# YOR296W, Uncharacterized protein YOR296W in Saccharomyces cerevisiae

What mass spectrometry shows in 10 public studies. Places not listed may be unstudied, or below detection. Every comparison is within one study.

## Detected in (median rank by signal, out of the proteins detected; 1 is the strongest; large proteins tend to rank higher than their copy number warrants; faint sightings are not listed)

- cultured cells	no. 2100 of 3600 (7 studies, 1700 to 2800)

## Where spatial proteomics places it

- cytosol	yeast cells

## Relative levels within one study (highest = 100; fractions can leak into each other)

- fractions of cultured cells: 24,000 g pellet 100, 12,000 g pellet 61, 78,000 g pellet 49, 6,000 g pellet 34

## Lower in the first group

- Saccharomyces cerevisiae chemostat cultures at dilution rate 0.2 per hour; nitrogen limitation (C/N 50) vs carbon limitation: 1.4x (n=2)

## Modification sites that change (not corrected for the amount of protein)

- S224 phosphorylation (Q08748): Saccharomyces cerevisiae wild-type cells grown in synthetic dextrose complete medium; nitrogen starvation vs exponential growth, wild type: 2.6x higher (n=6)
- S235 phosphorylation (Q08748): Saccharomyces cerevisiae cells grown in synthetic dextrose complete medium; rim15 deletion vs wild type, both treated with rapamycin for 1 h: 3.4x lower (n=3)
- S761 phosphorylation (Q08748): Saccharomyces cerevisiae wild-type cells grown in synthetic dextrose complete medium; nitrogen starvation vs exponential growth, wild type: 1.6x lower (n=6)